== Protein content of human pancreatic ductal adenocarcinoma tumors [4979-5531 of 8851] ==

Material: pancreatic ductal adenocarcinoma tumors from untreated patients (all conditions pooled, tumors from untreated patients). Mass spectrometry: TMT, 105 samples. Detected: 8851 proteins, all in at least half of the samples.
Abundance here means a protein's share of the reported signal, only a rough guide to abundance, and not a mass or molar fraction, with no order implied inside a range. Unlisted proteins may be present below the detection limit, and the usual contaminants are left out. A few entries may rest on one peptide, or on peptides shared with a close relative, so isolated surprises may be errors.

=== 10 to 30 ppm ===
  A1CF – APOBEC1 complementation factor
  AAR2 – Protein AAR2 homolog
  ABCB7 – Iron-sulfur clusters transporter ABCB7, mitochondrial
  ABL1 – Tyrosine-protein kinase ABL1
  ABLIM3 – Actin-binding LIM protein 3
  ACADL – Long-chain specific acyl-CoA dehydrogenase, mitochondrial
  ACOT8 – Acyl-coenzyme A thioesterase 8
  ACP6 – Lysophosphatidic acid phosphatase type 6
  ACSS3 – Acyl-CoA synthetase short-chain family member 3, mitochondrial
  ACTN3 – Alpha-actinin-3
  ACTR8 – Actin-related protein 8
  AGO3 – Protein argonaute-3
  AKAP10 – A-kinase anchor protein 10, mitochondrial
  ALG13 – UDP-N-acetylglucosamine transferase subunit ALG13
  ANAPC1 – Anaphase-promoting complex subunit 1
  ANAPC5 – Anaphase-promoting complex subunit 5
  ANKZF1 – tRNA endonuclease ANKZF1
  ANO10 – Anoctamin-10
  APLP2 – Amyloid beta precursor like protein 2
  APOO – MICOS complex subunit MIC26
  ARFGEF3 – Brefeldin A-inhibited guanine nucleotide-exchange protein 3
  ARHGAP15 – Rho GTPase-activating protein 15
  ARHGAP32 – Rho GTPase-activating protein 32
  ARHGEF10 – Rho guanine nucleotide exchange factor 10
  ARHGEF11 – Rho guanine nucleotide exchange factor 11
  ARID2 – AT-rich interactive domain-containing protein 2
  ARL2BP – ADP-ribosylation factor-like protein 2-binding protein
  ARL6 – ADP-ribosylation factor-like protein 6
  ARRDC1 – Arrestin domain-containing protein 1
  ASPA – Aspartoacylase
  ATF7IP – Activating transcription factor 7-interacting protein 1
  ATL1 – Atlastin-1
  ATN1 – Atrophin-1
  ATP6AP1 – V-type proton ATPase subunit S1
  ATXN3 – Ataxin-3
  ATXN7L3B – Ataxin-7-like protein 3B
  B3GALT5 – Beta-1,3-galactosyltransferase 5
  B3GLCT – Beta-1,3-glucosyltransferase
  BBS2 – BBSome complex member BBS2
  BCAS3 – BCAS3 microtubule associated cell migration factor
  BCL9L – B-cell CLL/lymphoma 9-like protein
  BCR – Breakpoint cluster region protein
  BCS1L – Mitochondrial chaperone BCS1
  BET1L – BET1-like protein
  BLTP3A – Bridge-like lipid transfer protein family member 3A
  BLTP3B – Bridge-like lipid transfer protein family member 3B
  BMP1 – Bone morphogenetic protein 1
  BNIP1 – Vesicle transport protein SEC20
  BOLA3 – BolA-like protein 3
  BORCS6 – BLOC-1-related complex subunit 6
  BRAP – BRCA1-associated protein
  BRD3 – Bromodomain-containing protein 3
  BSPRY – B box and SPRY domain-containing protein
  BYSL – Bystin
  C1orf122 – Uncharacterized protein C1orf122
  C1orf174 – UPF0688 protein C1orf174
  CA3 – Carbonic anhydrase 3
  CADPS – Calcium-dependent secretion activator 1
  CAMK1 – Calcium/calmodulin-dependent protein kinase type 1
  CARD16 – Caspase recruitment domain-containing protein 16
  CASC3 – Protein CASC3
  CASKIN2 – Caskin-2
  CBX8 – Chromobox protein homolog 8
  CCDC12 – Coiled-coil domain-containing protein 12
  CCDC127 – Coiled-coil domain-containing protein 127
  CCDC134 – Coiled-coil domain-containing protein 134
  CCNK – Cyclin-K
  CDC37L1 – Hsp90 co-chaperone Cdc37-like 1
  CDK11B – Cyclin-dependent kinase 11B
  CDK13 – Cyclin-dependent kinase 13
  CDK2 – Cyclin-dependent kinase 2
  CDYL – Chromodomain Y-like protein
  CEACAM1 – Cell adhesion molecule CEACAM1
  CEP250 – Centrosome-associated protein CEP250
  CEP43 – Centrosomal protein 43
  CEP97 – Centrosomal protein of 97 kDa
  CFTR – Cystic fibrosis transmembrane conductance regulator
  CHCHD6 – MICOS complex subunit MIC25
  CHD1L – Chromodomain-helicase-DNA-binding protein 1-like
  CHD3 – Chromodomain-helicase-DNA-binding protein 3
  CHD8 – Chromodomain-helicase-DNA-binding protein 8
  CHM – Rab proteins geranylgeranyltransferase component A 1
  CHMP6 – Charged multivesicular body protein 6
  CIAO2B – Cytosolic iron-sulfur assembly component 2B
  CIAO3 – Cytosolic iron-sulfur assembly component 3
  CIC – Protein capicua homolog
  CLCN7 – H(+)/Cl(-) exchange transporter 7
  CMC1 – COX assembly mitochondrial protein homolog
  CMIP – C-Maf-inducing protein
  CNOT11 – CCR4-NOT transcription complex subunit 11
  COA4 – Cytochrome c oxidase assembly factor 4 homolog, mitochondrial
  COA5 – Cytochrome c oxidase assembly factor 5
  COG8 – Conserved oligomeric Golgi complex subunit 8
  COL7A1 – Collagen alpha-1(VII) chain
  COQ3 – Ubiquinone biosynthesis O-methyltransferase, mitochondrial
  COQ6 – Ubiquinone biosynthesis monooxygenase COQ6, mitochondrial
  COQ8A – Atypical kinase COQ8A, mitochondrial
  CPN1 – Carboxypeptidase N catalytic chain
  CPXM1 – Probable carboxypeptidase X1
  CREB1 – Cyclic AMP-responsive element-binding protein 1
  CROT – Peroxisomal carnitine O-octanoyltransferase
  CSNK2A1 – Casein kinase II subunit alpha
  CTDSPL2 – CTD small phosphatase-like protein 2
  CUL7 – Cullin-7
  CXorf38 – Uncharacterized protein CXorf38
  DAB2IP – Disabled homolog 2-interacting protein
  DAPK1 – Death-associated protein kinase 1
  DCAF6 – DDB1- and CUL4-associated factor 6
  DDC – Aromatic-L-amino-acid decarboxylase
  DDR1 – Epithelial discoidin domain-containing receptor 1
  DDX47 – Probable ATP-dependent RNA helicase DDX47
  DDX56 – Probable ATP-dependent RNA helicase DDX56
  DDX59 – Probable ATP-dependent RNA helicase DDX59
  DEFA3 – Neutrophil defensin 3
  DENND2B – DENN domain-containing protein 2B
  DENND2D – DENN domain-containing protein 2D
  DGKH – Diacylglycerol kinase eta
  DHX37 – Probable ATP-dependent RNA helicase DHX37
  DHX57 – Putative ATP-dependent RNA helicase DHX57
  DIMT1 – Dimethyladenosine transferase
  DLG5 – Disks large homolog 5
  DMAC2L – ATP synthase subunit s, mitochondrial
  DMAP1 – DNA methyltransferase 1-associated protein 1
  DNAL1 – Dynein axonemal light chain 1
  DOHH – Deoxyhypusine hydroxylase
  DOK1 – Docking protein 1
  DOK3 – Docking protein 3
  DOP1B – Protein DOP1B
  DPCD – Protein DPCD
  DPP8 – Dipeptidyl peptidase 8
  DPYSL4 – Dihydropyrimidinase-related protein 4
  DUSP12 – Dual specificity protein phosphatase 12
  DYM – Dymeclin
  ECHDC3 – Enoyl-CoA hydratase domain-containing protein 3, mitochondrial
  EDEM3 – ER degradation-enhancing alpha-mannosidase-like protein 3
  EEF2K – Eukaryotic elongation factor 2 kinase
  EFNB2 – Ephrin-B2
  EFR3A – Protein EFR3 homolog A
  EHMT1 – Histone-lysine N-methyltransferase EHMT1
  EIF2AK4 – eIF-2-alpha kinase GCN2
  ELOVL1 – Very long chain fatty acid elongase 1
  ENPP2 – Autotaxin
  ENSG00000167608
  ENSG00000179344
  ENSG00000259490
  ENTPD5 – Nucleoside diphosphate phosphatase ENTPD5
  EP300 – Histone acetyltransferase p300
  EPX – Eosinophil peroxidase
  ERI1 – 3'-5' exoribonuclease 1
  ESF1 – ESF1 homolog
  ETV6 – Transcription factor ETV6
  EXOSC3 – Exosome complex component RRP40
  F5 – Coagulation factor V
  FAHD2A – Oxaloacetate tautomerase FAHD2A, mitochondrial
  FAM111A – Serine protease FAM111A
  FAM118B – Protein FAM118B
  FAM120C – Constitutive coactivator of PPAR-gamma-like protein 2
  FAM177A1 – Protein FAM177A1
  FAM32A – Protein FAM32A
  FAM98C – Protein FAM98C
  FBXO4 – F-box only protein 4
  FBXO5 – F-box only protein 5
  FCGRT – IgG receptor FcRn large subunit p51
  FDFT1 – Squalene synthase
  FGD2 – FYVE, RhoGEF and PH domain-containing protein 2
  FGD3 – FYVE, RhoGEF and PH domain-containing protein 3
  FIG4 – Polyphosphoinositide phosphatase
  FOXK2 – Forkhead box protein K2
  FPGT – Fucose-1-phosphate guanylyltransferase
  FXYD2 – Sodium/potassium-transporting ATPase subunit gamma
  GAB1 – GRB2-associated-binding protein 1
  GALT – Galactose-1-phosphate uridylyltransferase
  GATB – Glutamyl-tRNA(Gln) amidotransferase subunit B, mitochondrial
  GBP5 – Guanylate-binding protein 5
  GFER – FAD-linked sulfhydryl oxidase ALR
  GFPT2 – Glutamine--fructose-6-phosphate aminotransferase [isomerizing] 2
  GGA3 – ADP-ribosylation factor-binding protein GGA3
  GID8 – Glucose-induced degradation protein 8 homolog
  GIMAP1 – GTPase IMAP family member 1
  GIMAP7 – GTPase IMAP family member 7
  GLCE – D-glucuronyl C5-epimerase
  GLT8D1 – Glycosyltransferase 8 domain-containing protein 1
  GNAI1 – Guanine nucleotide-binding protein G(i) subunit alpha-1
  GNPTG – N-acetylglucosamine-1-phosphotransferase subunit gamma
  GORASP1 – Golgi reassembly-stacking protein 1
  GPAA1 – GPI-anchor transamidase component GPAA1
  GPLD1 – Phosphatidylinositol-glycan-specific phospholipase D
  GPS2 – G protein pathway suppressor 2
  GRB10 – Growth factor receptor-bound protein 10
  GRK6 – G protein-coupled receptor kinase 6
  GSTA4 – Glutathione S-transferase A4
  GTF2E2 – Transcription initiation factor IIE subunit beta
  GTF2H1 – General transcription factor IIH subunit 1
  H1-1 – Histone H1.1
  HBZ – Hemoglobin subunit zeta
  HDAC5 – Histone deacetylase 5
  HDAC7 – Histone deacetylase 7
  HEATR5A – HEAT repeat-containing protein 5A
  HMCES – Abasic site processing protein HMCES
  HMG20A – High mobility group protein 20A
  HMGN3 – High mobility group nucleosome-binding domain-containing protein 3
  HOMER3 – Homer protein homolog 3
  HPGD – 15-hydroxyprostaglandin dehydrogenase [NAD(+)]
  HSD11B1 – 11-beta-hydroxysteroid dehydrogenase 1
  HYCC2 – Hyccin 2
  IFT20 – Intraflagellar transport protein 20 homolog
  IGFBP6 – Insulin-like growth factor-binding protein 6
  IGHV3-43 – Immunoglobulin heavy variable 3-43
  IGKV3-7 – Probable non-functional immunoglobulin kappa variable 3-7
  IGLV3-1 – Immunoglobulin lambda variable 3-1
  IGLV9-49 – Immunoglobulin lambda variable 9-49
  IMP4 – U3 small nucleolar ribonucleoprotein protein IMP4
  INPP4A – Inositol polyphosphate-4-phosphatase type I A
  INSR – Insulin receptor
  INTS4 – Integrator complex subunit 4
  INTS6 – Integrator complex subunit 6
  INTS9 – Integrator complex subunit 9
  ISCA2 – Iron-sulfur cluster assembly 2 homolog, mitochondrial
  ISG20L2 – Interferon-stimulated 20 kDa exonuclease-like 2
  ITGA4 – Integrin alpha-4
  ITM2B – Integral membrane protein 2B
  JUNB – Transcription factor JunB
  KANK4 – KN motif and ankyrin repeat domain-containing protein 4
  KAT8 – Histone acetyltransferase KAT8
  KEAP1 – Kelch-like ECH-associated protein 1
  KHK – Ketohexokinase
  KHNYN – Protein KHNYN
  KIAA2013 – Uncharacterized protein KIAA2013
  KIFAP3 – Kinesin-associated protein 3
  KRAS – GTPase KRas
  L1CAM – Neural cell adhesion molecule L1
  LARS2 – Leucine--tRNA ligase, mitochondrial
  LDAH – Lipid droplet-associated hydrolase
  LECT2 – Leukocyte cell-derived chemotaxin-2
  LIMK1 – LIM domain kinase 1
  LIMK2 – LIM domain kinase 2
  LIX1L – LIX1-like protein
  LMBRD2 – G-protein coupled receptor-associated protein LMBRD2
  LPGAT1 – Acyl-CoA:lysophosphatidylglycerol acyltransferase 1
  LRCH3 – DISP complex protein LRCH3
  LRRC41 – Leucine-rich repeat-containing protein 41
  LSM1 – U6 snRNA-associated Sm-like protein LSm1
  LUC7L – Putative RNA-binding protein Luc7-like 1
  LYSMD2 – LysM and putative peptidoglycan-binding domain-containing protein 2
  LZTS3 – Leucine zipper putative tumor suppressor 3
  MACO1 – Macoilin
  MAD2L1 – Mitotic spindle assembly checkpoint protein MAD2A
  MADD – MAP kinase-activating death domain protein
  MAGED1 – Melanoma-associated antigen D1
  MAGI3 – Membrane-associated guanylate kinase, WW and PDZ domain-containing protein 3
  MAL2 – Protein MAL2
  MAN2B2 – Epididymis-specific alpha-mannosidase
  MAP2K7 – Dual specificity mitogen-activated protein kinase kinase 7
  MAP3K2 – Mitogen-activated protein kinase kinase kinase 2
  MAP3K5 – Mitogen-activated protein kinase kinase kinase 5
  MAP3K7 – Mitogen-activated protein kinase kinase kinase 7
  MAPK8 – Mitogen-activated protein kinase 8
  MAPK9 – Mitogen-activated protein kinase 9
  MAT1A – S-adenosylmethionine synthase isoform type-1
  MBD3 – Methyl-CpG-binding domain protein 3
  MCM3AP – Germinal-center associated nuclear protein
  MED14 – Mediator of RNA polymerase II transcription subunit 14
  MED16 – Mediator of RNA polymerase II transcription subunit 16
  MED20 – Mediator of RNA polymerase II transcription subunit 20
  MED4 – Mediator of RNA polymerase II transcription subunit 4
  MEF2D – Myocyte-specific enhancer factor 2D
  MGST1 – Microsomal glutathione S-transferase 1
  Mgu – Uroporphyrinogen-III synthase
  MICAL2 – [F-actin]-monooxygenase MICAL2
  MICAL3 – [F-actin]-monooxygenase MICAL3
  MIER1 – Mesoderm induction early response protein 1
  MINDY1 – Ubiquitin carboxyl-terminal hydrolase MINDY-1
  MLF2 – Myeloid leukemia factor 2
  MLLT1 – Protein ENL
  MMP8 – Neutrophil collagenase
  MNAT1 – CDK-activating kinase assembly factor MAT1
  MOSPD2 – Motile sperm domain-containing protein 2
  MPG – DNA-3-methyladenine glycosylase
  MPZL1 – Myelin protein zero-like protein 1
  MRPL10 – Large ribosomal subunit protein uL10m
  MRPL16 – Large ribosomal subunit protein uL16m
  MRPL20 – Large ribosomal subunit protein bL20m
  MRPL21 – Large ribosomal subunit protein bL21m
  MRPL40 – Large ribosomal subunit protein mL40
  MRPS11 – Small ribosomal subunit protein uS11m
  MRPS15 – Small ribosomal subunit protein uS15m
  MRPS18A – Large ribosomal subunit protein mL66
  MRPS25 – Small ribosomal subunit protein mS25
  MRPS34 – Small ribosomal subunit protein mS34
  MSTO1 – Protein misato homolog 1
  MT-ATP6 – ATP synthase F(0) complex subunit a
  MT-ATP8 – ATP synthase F(0) complex subunit 8
  MT2A – Metallothionein-2
  MTA3 – Metastasis-associated protein MTA3
  MTFR1L – Mitochondrial fission regulator 1-like
  MTHFSD – Methenyltetrahydrofolate synthase domain-containing protein
  MTMR2 – Phosphatidylinositol-3,5-bisphosphate 3-phosphatase MTMR2
  MTTP – Microsomal triglyceride transfer protein large subunit
  MUC16 – Mucin-16
  MUC4 – Mucin-4
  MVB12A – Multivesicular body subunit 12A
  MVK – Mevalonate kinase
  MYD88 – Myeloid differentiation primary response protein MyD88
  MYO1A – Unconventional myosin-Ia
  MYO7B – Unconventional myosin-VIIb
  NAGLU – Alpha-N-acetylglucosaminidase
  NAT1 – Arylamine N-acetyltransferase 1
  NCALD – Neurocalcin-delta
  NCAPD2 – Condensin complex subunit 1
  NCAPG – Condensin complex subunit 3
  NCOA7 – Nuclear receptor coactivator 7
  NDE1 – Nuclear distribution protein nudE homolog 1
  NEDD4L – E3 ubiquitin-protein ligase NEDD4-like
  NEGR1 – Neuronal growth regulator 1
  NEO1 – Neogenin
  NEU1 – Sialidase-1
  NFATC4 – Nuclear factor of activated T-cells, cytoplasmic 4
  NFIX – Nuclear factor 1 X-type
  NFRKB – Nuclear factor related to kappa-B-binding protein
  NFXL1 – NF-X1-type zinc finger protein NFXL1
  NHLRC3 – NHL repeat-containing protein 3
  NIFK – MKI67 FHA domain-interacting nucleolar phosphoprotein
  NIP7 – 60S ribosome subunit biogenesis protein NIP7 homolog
  NISCH – Nischarin
  NLE1 – Notchless protein homolog 1
  NOB1 – RNA-binding protein NOB1
  NOL10 – Nucleolar protein 10
  NOL3 – Nucleolar protein 3
  NPR3 – Atrial natriuretic peptide receptor 3
  NR2C2AP – Nuclear receptor 2C2-associated protein
  NRBF2 – Nuclear receptor-binding factor 2
  NSD3 – Histone-lysine N-methyltransferase NSD3
  NSMCE3 – Non-structural maintenance of chromosomes element 3 homolog
  NUDT1 – Oxidized purine nucleoside triphosphate hydrolase
  NUDT12 – NAD-capped RNA hydrolase NUDT12
  NUP43 – Nucleoporin Nup43
  OBSL1 – Obscurin-like protein 1
  ORC2 – Origin recognition complex subunit 2
  PACS2 – Phosphofurin acidic cluster sorting protein 2
  PALMD – Palmdelphin
  PAMR1 – Inactive serine protease PAMR1
  PARD3B – Partitioning defective 3 homolog B
  PAXBP1 – PAX3- and PAX7-binding protein 1
  PDE3A – cGMP-inhibited 3',5'-cyclic phosphodiesterase 3A
  PDE6D – Retinal rod rhodopsin-sensitive cGMP 3',5'-cyclic phosphodiesterase subunit delta
  PDF – Peptide deformylase, mitochondrial
  PEX14 – Peroxisomal membrane protein PEX14
  PEX3 – Peroxisomal biogenesis factor 3
  PHACTR2 – Phosphatase and actin regulator 2
  PHF1 – PHD finger protein 1
  PHF2 – Lysine-specific demethylase PHF2
  PHKA2 – Phosphorylase b kinase regulatory subunit alpha, liver isoform
  PHLDA3 – Pleckstrin homology-like domain family A member 3
  PIGK – GPI-anchor transamidase
  PITPNC1 – Cytoplasmic phosphatidylinositol transfer protein 1
  PKD2 – Polycystin-2
  PLCB1 – 1-phosphatidylinositol 4,5-bisphosphate phosphodiesterase beta-1
  PLCB4 – 1-phosphatidylinositol 4,5-bisphosphate phosphodiesterase beta-4
  PLCH1 – 1-phosphatidylinositol 4,5-bisphosphate phosphodiesterase eta-1
  PLEKHA4 – Pleckstrin homology domain-containing family A member 4
  PLEKHG1 – Pleckstrin homology domain-containing family G member 1
  PM20D2 – Xaa-Arg dipeptidase
  PNKD – Probable thioesterase PNKD
  PNPLA6 – Patatin-like phospholipase domain-containing protein 6
  POLD1 – DNA polymerase delta catalytic subunit
  POLR1B – DNA-directed RNA polymerase I subunit RPA2
  POLR1C – DNA-directed RNA polymerases I and III subunit RPAC1
  POLR1E – DNA-directed RNA polymerase I subunit RPA49
  POLR2D – DNA-directed RNA polymerase II subunit RPB4
  POLR2G – DNA-directed RNA polymerase II subunit RPB7
  POLR2L – DNA-directed RNA polymerases I, II, and III subunit RPABC5
  PPIL2 – RING-type E3 ubiquitin-protein ligase PPIL2
  PPOX – Protoporphyrinogen oxidase
  PPP1R3D – Protein phosphatase 1 regulatory subunit 3D
  PPP2R1B – Serine/threonine-protein phosphatase 2A 65 kDa regulatory subunit A beta isoform
  PPP2R2D – Serine/threonine-protein phosphatase 2A 55 kDa regulatory subunit B delta isoform
  PRAF2 – PRA1 family protein 2
  PRKAB2 – 5'-AMP-activated protein kinase subunit beta-2
  PRKRIP1 – PRKR-interacting protein 1
  PRMT3 – Protein arginine N-methyltransferase 3
  PRPF39 – Pre-mRNA-processing factor 39
  PRR15L – Proline-rich protein 15-like protein
  PRSS23 – Serine protease 23
  PTDSS1 – Phosphatidylserine synthase 1
  PTPMT1 – Phosphatidylglycerophosphatase and protein-tyrosine phosphatase 1
  PTPN18 – Tyrosine-protein phosphatase non-receptor type 18
  PTPN2 – Tyrosine-protein phosphatase non-receptor type 2
  PTPRE – Receptor-type tyrosine-protein phosphatase epsilon
  PTRHD1 – Putative peptidyl-tRNA hydrolase PTRHD1
  PUDP – Pseudouridine-5'-phosphatase
  PUS7 – Pseudouridylate synthase 7 homolog
  PYURF – Protein preY, mitochondrial
  RAB2B – Ras-related protein Rab-2B
  RAB3B – Ras-related protein Rab-3B
  RAF1 – RAF proto-oncogene serine/threonine-protein kinase
  RAI1 – Retinoic acid-induced protein 1
  RALGAPA1 – Ral GTPase-activating protein subunit alpha-1
  RAP1GAP – Rap1 GTPase-activating protein 1
  RAPGEF2 – Rap guanine nucleotide exchange factor 2
  RASA3 – Ras GTPase-activating protein 3
  RBM19 – Probable RNA-binding protein 19
  RBM7 – RNA-binding protein 7
  RBMS2 – RNA-binding motif, single-stranded-interacting protein 2
  RCL1 – RNA 3'-terminal phosphate cyclase-like protein
  RDH11 – Retinol dehydrogenase 11
  RFC3 – Replication factor C subunit 3
  RIPK3 – Receptor-interacting serine/threonine-protein kinase 3
  RNASEH2A – Ribonuclease H2 subunit A
  RNF14 – E3 ubiquitin-protein ligase RNF14
  RNF144A – E3 ubiquitin-protein ligase RNF144A
  RNF151 – RING finger protein 151
  RPF1 – Ribosome production factor 1
  RPL22 – Large ribosomal subunit protein eL22
  RPL7L1 – Ribosomal protein uL30-like
  RPS6KA5 – Ribosomal protein S6 kinase alpha-5
  RRP1 – Ribosomal RNA processing protein 1 homolog A
  RRP1B – Ribosomal RNA processing protein 1 homolog B
  RRP8 – Ribosomal RNA-processing protein 8
  RSRC2 – Arginine/serine-rich coiled-coil protein 2
  RTN4IP1 – NAD(P)H oxidoreductase RTN4IP1, mitochondrial
  SARM1 – NAD(+) hydrolase SARM1
  SARNP – SAP domain-containing ribonucleoprotein
  SCAF1 – Splicing factor, arginine/serine-rich 19
  SCRN3 – Secernin-3
  SDE2 – Splicing regulator SDE2
  SDR39U1 – Epimerase family protein SDR39U1
  SELL – L-selectin
  SERINC1 – Serine incorporator 1
  SERINC3 – Serine incorporator 3
  SERPINB10 – Serpin B10
  SERPINB2 – Plasminogen activator inhibitor 2
  SERPINE1 – Plasminogen activator inhibitor 1
  SESTD1 – SEC14 domain and spectrin repeat-containing protein 1
  SGCE – Epsilon-sarcoglycan
  SH3RF1 – E3 ubiquitin-protein ligase SH3RF1
  SI – Sucrase-isomaltase, intestinal
  SIDT2 – SID1 transmembrane family member 2
  SIKE1 – Suppressor of IKBKE 1
  SLC12A9 – Solute carrier family 12 member 9
  SLC16A1 – Monocarboxylate transporter 1
  SLC1A5 – Neutral amino acid transporter B(0)
  SLC25A46 – Mitochondrial outer membrane protein SLC25A46
  SLC33A1 – Acetyl-coenzyme A transporter 1
  SLC39A14 – Metal cation symporter ZIP14
  SLC9A1 – Sodium/hydrogen exchanger 1
  SLIT2 – Slit homolog 2 protein
  SMG7 – Nonsense-mediated mRNA decay factor SMG7
  SMPD3 – Sphingomyelin phosphodiesterase 3
  SMPD4 – Sphingomyelin phosphodiesterase 4
  SMYD5 – Protein-lysine N-trimethyltransferase SMYD5
  SNUPN – Snurportin-1
  SNX15 – Sorting nexin-15
  SOWAHC – Ankyrin repeat domain-containing protein SOWAHC
  SPATA20 – Spermatogenesis-associated protein 20
  SPG11 – Spatacsin
  SPIN1 – Spindlin-1
  SPRYD7 – SPRY domain-containing protein 7
  SRFBP1 – Serum response factor-binding protein 1
  SRPK1 – SRSF protein kinase 1
  SRPK2 – SRSF protein kinase 2
  STAT5B – Signal transducer and activator of transcription 5B
  STEEP1 – STING ER exit protein
  STRBP – Spermatid perinuclear RNA-binding protein
  STX8 – Syntaxin-8
  SUGP1 – SURP and G-patch domain-containing protein 1
  SULT1A1 – Sulfotransferase 1A1
  SUMF1 – Formylglycine-generating enzyme
  SURF1 – Surfeit locus protein 1
  SYNJ2 – Synaptojanin-2
  TBCEL – Tubulin-specific chaperone cofactor E-like protein
  TCAF1 – TRPM8 channel-associated factor 1
  TCEAL3 – Transcription elongation factor A protein-like 3
  TDP1 – Tyrosyl-DNA phosphodiesterase 1
  TECPR2 – Tectonin beta-propeller repeat-containing protein 2
  TESC – Calcineurin B homologous protein 3
  TFCP2 – Alpha-globin transcription factor CP2
  TFF2 – Trefoil factor 2
  TGFB2 – Transforming growth factor beta-2 proprotein
  THG1L – Probable tRNA(His) guanylyltransferase
  TIMMDC1 – Complex I assembly factor TIMMDC1, mitochondrial
  TK2 – Thymidine kinase 2, mitochondrial
  TLK2 – Serine/threonine-protein kinase tousled-like 2
  TLR3 – Toll-like receptor 3
  TMBIM6 – Bax inhibitor 1
  TMED1 – Transmembrane emp24 domain-containing protein 1
  TMED8 – Protein TMED8
  TMEM120A – Transmembrane protein 120A
  TMEM209 – Transmembrane protein 209
  TMEM238 – Transmembrane protein 238
  TMEM51 – Transmembrane protein 51
  TNFAIP8L2 – Tumor necrosis factor alpha-induced protein 8-like protein 2
  TNIP1 – TNFAIP3-interacting protein 1
  TOE1 – Target of EGR1 protein 1
  TOP2A – DNA topoisomerase 2-alpha
  TOR1B – Torsin-1B
  TOX4 – TOX high mobility group box family member 4
  TP53BP2 – Apoptosis-stimulating of p53 protein 2
  TP53I11 – Tumor protein p53-inducible protein 11
  TPPP – Tubulin polymerization-promoting protein
  TRAF6 – TNF receptor-associated factor 6
  TRAPPC1 – Trafficking protein particle complex subunit 1
  TRAPPC10 – Trafficking protein particle complex subunit 10
  TRIM2 – Tripartite motif-containing protein 2
  TRIM32 – E3 ubiquitin-protein ligase TRIM32
  TRIM5 – Tripartite motif-containing protein 5
  TRMT5 – tRNA (guanine(37)-N(1))-methyltransferase
  TRPM4 – Transient receptor potential cation channel subfamily M member 4
  TRUB1 – Pseudouridylate synthase TRUB1
  TSC22D1 – TSC22 domain family protein 1
  TSC22D2 – TSC22 domain family protein 2
  TSC22D4 – TSC22 domain family protein 4
  TSPAN13 – Tetraspanin-13
  TSPAN3 – Tetraspanin-3
  TSPYL5 – Testis-specific Y-encoded-like protein 5
  TSR2 – Pre-rRNA-processing protein TSR2 homolog
  TSSC4 – U5 small nuclear ribonucleoprotein TSSC4
  TTC27 – Tetratricopeptide repeat protein 27
  TTC9 – Tetratricopeptide repeat protein 9A
  TTYH3 – Protein tweety homolog 3
  TXLNG – Gamma-taxilin
  UBP1 – Upstream-binding protein 1
  UEVLD – Ubiquitin-conjugating enzyme E2 variant 3
  UGGT2 – UDP-glucose:glycoprotein glucosyltransferase 2
  UIMC1 – BRCA1-A complex subunit RAP80
  UNC119B – Protein unc-119 homolog B
  UQCC2 – Ubiquinol-cytochrome c reductase complex assembly factor 2
  UVRAG – UV radiation resistance-associated gene protein
  VIRMA – Protein virilizer homolog
  VMA12 – Vacuolar ATPase assembly protein VMA12
  VPS13D – Intermembrane lipid transfer protein VPS13D
  WBP4 – WW domain-binding protein 4
  WDFY4 – WD repeat- and FYVE domain-containing protein 4
  WDR75 – WD repeat-containing protein 75
  WIPI1 – WD repeat domain phosphoinositide-interacting protein 1
  WIZ – Protein Wiz
  XIRP1 – Xin actin-binding repeat-containing protein 1
  XYLB – Xylulose kinase
  YBEY – Endoribonuclease YbeY
  YEATS4 – YEATS domain-containing protein 4
  YIPF4 – Protein YIPF4
  ZC3H3 – Zinc finger CCCH domain-containing protein 3
  ZCCHC24 – Zinc finger CCHC domain-containing protein 24
  ZDHHC13 – Palmitoyltransferase ZDHHC13
  ZDHHC5 – Palmitoyltransferase ZDHHC5
  ZFYVE21 – Zinc finger FYVE domain-containing protein 21
  ZHX2 – Zinc fingers and homeoboxes protein 2
  ZMIZ1 – Zinc finger MIZ domain-containing protein 1
  ZMYM3 – Zinc finger MYM-type protein 3
  ZMYND11 – Zinc finger MYND domain-containing protein 11
  ZNF148 – Zinc finger protein 148
  ZNF451 – E3 SUMO-protein ligase ZNF451
  ZNF687 – Zinc finger protein 687
  ZNF787 – Zinc finger protein 787